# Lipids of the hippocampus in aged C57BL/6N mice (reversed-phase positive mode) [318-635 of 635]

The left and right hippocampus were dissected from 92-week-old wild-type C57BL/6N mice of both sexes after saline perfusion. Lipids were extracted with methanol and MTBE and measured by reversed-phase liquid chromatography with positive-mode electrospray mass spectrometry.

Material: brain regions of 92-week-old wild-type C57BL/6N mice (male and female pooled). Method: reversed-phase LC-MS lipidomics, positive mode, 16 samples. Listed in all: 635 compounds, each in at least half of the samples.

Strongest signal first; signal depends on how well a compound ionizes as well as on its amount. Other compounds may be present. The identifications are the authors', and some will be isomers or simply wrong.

• SM 18:2;O2/16:0
• TG 16:0_22:6_22:6
• TG 18:0_18:1_18:2
• PC 33:1
• PE P-40:1 or PE O-40:2
• DG 20:1_20:4
• PC 39:2
• PC 32:2
• PC 14:0_16:1
• PC 22:0_18:2
• PE P-18:0_24:5 or PE O-18:1_24:5
• TG O-56:13
• LPC 15:0
• PC 34:3
• PC O-38:2 or PC P-38:1
• PS 42:2
• TG 16:0_18:1_18:2
• SHexCer 18:1;O2/20:0;O
• TG 16:0_16:1_18:1
• CAR 16:1
• PC 32:0
• DG 18:1_22:1
• PE 37:1
• TG 14:0_16:0_18:1
• DG 16:0_18:2
• TG 16:0_18:1_20:4
• PE P-39:2 or PE O-39:3
• TG 16:0_18:0_20:4
• PC 40:3
• PC 36:0
• LPE O-16:1 or LPE P-16:0
• DG 22:0_18:1
• LPC 18:2
• PE O-34:0
• DG 18:1_18:2
• PS 38:6
• PC 22:0_20:4
• PE 40:3
• Cer 37:1;O2
• HexCer 18:1;O2/19:0
• PE O-35:2 or PE P-35:1
• Cer 18:1;O2/21:0
• SM 40:0;O2
• PC 37:5
• SHexCer 18:1;O2/18:0;O
• DG 16:0_20:3
• HexCer 18:0;O2/24:0
• PC 14:0_22:6
• Cer 18:2;O2/21:0
• PE 18:1_22:1
• PC O-30:7 or PC P-30:6
• HexCer 18:1;O2/26:1
• PS 42:1
• SM 32:1;O2
• PE 44:11
• SHexCer 18:1;O2/23:1
• PE 36:5
• PC 41:6
• DG 18:1_24:1
• PC 44:8
• SM 41:2;O2
• SHexCer 18:1;O2/22:1;O
• TG 16:0_22:4_22:6
• PC 41:3
• HexCer 18:0;O2/22:1
• PC 22:1_18:2
• PC 39:4
• PC 14:0_14:0
• PC P-34:2 or PC O-34:3
• PC 54:5
• PE 38:7
• PS 41:1
• TG 16:0_20:4_22:6
• PC 43:5
• HexCer 18:0;O2/23:0
• PC O-55:6 or PC P-55:5
• LPE 17:0
• PC 56:6
• PC 60:6
• PC 52:4
• DG 18:1_22:4
• PC 32:3
• PC 37:7
• Sphingosine 20:1
• TG 16:0_16:0_20:4
• TG 56:5
• LPC 16:1
• TG 18:0_18:1_20:4
• PI 37:4
• PC 15:0_20:4
• TG 56:0
• SM 36:3;O2
• PE P-18:1_24:1 or PE O-18:2_24:1
• DG 17:0_20:4
• PC 37:6
• PI 40:4
• SM 33:1;O2
• PC 35:4
• PE O-32:0
• DG 24:0_18:1
• SHexCer d36:2
• HexCer 18:0;O2/18:0
• TG 18:0_18:1_22:6
• TG 16:0_18:1_22:0
• PE 36:0
• SM 34:1;O3
• DG 32:1
• PC 16:0_22:0
• PC 37:4
• PE P-39:1 or PE O-39:2
• TG 18:0_18:0_22:6
• PC O-39:2 or PC P-39:1
• LPC 20:0
• PC 24:0_20:4
• BMP 18:1_22:6
• SM 42:4;O2
• PG 38:5
• PE 42:5
• PE 22:0_18:1
• PC 52:6
• LPE 16:1
• TG 18:0_18:0_20:4
• PI 40:7
• PC O-36:6 or PC P-36:5
• TG 46:1
• DG 20:0_20:4
• PS 42:6
• PE 46:10
• CAR 20:1
• PC 44:7
• PG 38:6
• PC 56:10
• TG 14:0_16:0_18:2
• PC 46:10
• LPE 24:4
• PC 16:0_9:0;CHO
• TG 18:1_18:1_18:2
• PS 36:3
• TG 44:0
• HexCer 18:0;O2/20:0
• TG 16:0_17:0_18:0
• CAR 12:0
• PS 42:4
• PS 39:6
• PC 54:7
• DG 17:0_18:1
• PI 38:3
• PI-Cer d40:0;O
• CE 22:6
• PC 15:0_18:2
• SHexCer 18:0;O2/24:1
• PC 58:12
• PI 40:8
• PC 29:0
• PC 43:2
• SM 44:2;O2
• CAR 14:1
• LPC 22:4
• PE 46:12
• PS 34:2
• CAR 18:2
• LPE 20:0
• PC O-35:7 or PC P-35:6
• PC 17:0
• CE 20:4
• PC 39:7
• PC 24:1_18:2
• PC 24:0_18:2
• TG 18:1_18:1_22:6
• LPC 19:0
• CAR 22:6
• Cer 18:1;O2/22:0
• PC 35:3
• PC 41:7
• TG 14:0_15:0_16:0
• TG 49:1
• TG 16:0_18:1_22:5
• PC O-40:5 or PC P-40:4
• PE 41:7
• LPC 22:0
• PC 17:1_18:2
• PI 38:1
• LPE 20:3
• Cer 18:1;O2/24:0
• BMP 20:4_20:4
• TG 18:1_18:1_22:0
• DG 23:0_18:1
• LPC 20:1
• PC 52:5
• PC 60:7
• LPE 18:2
• PC 58:10
• LPC 24:0
• PC 56:7
• TG 58:1
• SM 18:0;O2/23:0
• TG 16:0_18:1_22:4
• LPC O-16:1
• PC 43:4
• TG 16:0_18:2_22:6
• TG 18:1_20:4_22:6
• LPC 24:6
• TG 18:0_22:6_22:6
• PC O-38:0
• SM 40:4;O3
• TG 15:0_18:2_18:2
• HexCer d44:2
• PC 42:4
• LPE 24:6
• LPC 14:0
• Cer 18:0;O2/24:1
• CAR 20:0
• TG 15:0_16:0_18:2
• SHexCer 18:1;O2/26:1
• TG 46:2
• TG 53:1
• LPE 22:1
• PC 60:12
• PE O-39:1 or PE P-39:0
• LPC 20:3/0:0
• PI 36:2
• DG 34:2
• TG 18:0_20:4_20:4
• SHexCer 18:0;O2/24:0
• TG 18:0_18:1_20:3
• SHexCer 18:1;O2/16:0
• LPC 22:1
• HexCer 17:1;O3/24:0;O
• TG 16:0_17:0_18:1
• TG 18:1_18:2_18:2
• TG 47:0
• TG 16:0_18:2_18:2
• LPC 24:1
• CAR 17:0
• PC 37:3
• TG 16:0_18:2_20:5
• PC O-29:6 or PC P-29:5
• LPE 20:2
• TG 14:0_16:1_20:4
• Cer 18:0;O2/22:0
• PS 44:9
• HexCer 41:2;O2
• HexCer 18:1;O2/26:0
• PC 35:5
• PC 44:9
• PI 36:5
• DG 16:0_22:6
• TG 18:1_18:2_22:6
• CL 34:1_36:2
• PC P-36:5 or PC O-36:6
• PE O-36:0
• TG 44:1
• Sphinganine 20:0
• TG 42:0
• PC O-25:6 or PC P-25:5
• LPE 24:5
• HexCer d46:4
• Cer 18:1;O2/24:3
• PC O-31:6 or PC P-31:5
• PC 40:8
• LPC 23:0
• PC 56:4
• PC 46:12
• CAR 15:2
• CAR 10:0
• PE 23:1
• TG 18:1_18:1_24:0
• TG 16:0_18:2_20:4
• PC 44:6
• TG 18:1_18:1_22:4
• TG 56:4
• Cer 18:0;O2/24:0
• PS 42:5
• TG 40:0
• Sphinganine 24:0
• LPC O-18:0
• LPE 22:3
• CE 18:4
• TG 18:1_22:6_22:6
• Cer 18:2;O2/24:0
• TG 18:1_18:2_22:0
• TG 58:4
• Cer 20:1;O2/24:1
• LPC O-18:1
• TG 48:3
• CAR 22:4
• LPC O-18:2
• TG 17:0_18:1_18:1
• TG 16:0_18:2_18:3
• Cer 18:0;O2/23:0
• TG 18:1_18:2_18:3
• PC 58:11
• TG 52:5
• DG 18:2_18:2
• LPE 22:2
• LPE 26:6
• PC 45:5
• Cer 18:1;O2/26:0
• Sphinganine 25:0
• TG 15:0_16:1_18:2
• PC 22:0_20:3
• PS 24:0_18:1
• TG 18:0_18:1_20:1
• LPC 20:2
• TG 51:3
• PC 40:4
• PC 45:7
• TG 42:1
• TG 44:2
• TG 50:3
• PC 43:6
• CL 32:0_36:2
• PC O-44:5 or PC P-44:4
• CE 20:5
• Cer 18:1;O2/16:0
• LPE 21:0
• TG 40:1
• CE 18:2